## Equus caballus RBM39 – RNA binding motif protein 39

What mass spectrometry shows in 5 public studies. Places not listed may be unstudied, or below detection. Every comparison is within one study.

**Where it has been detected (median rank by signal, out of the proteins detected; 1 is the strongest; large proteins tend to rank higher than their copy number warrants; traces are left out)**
endometrium — rank 500 of 2000 (1 study)
articular cartilage — rank 1100 of 3000 (1 study)
myofibroblasts — rank 2100 of 3200 (1 study)
superficial digital flexor tendon — rank 2500 of 4600 (1 study)
right atrium — rank 2900 of 4800 (1 study)
common digital extensor tendon — rank 2700 of 3800 (1 study)
left ventricle — rank 2900 of 4500 (1 study)
right ventricle — rank 3000 of 4600 (1 study)
left atrium — rank 3100 of 4500 (1 study)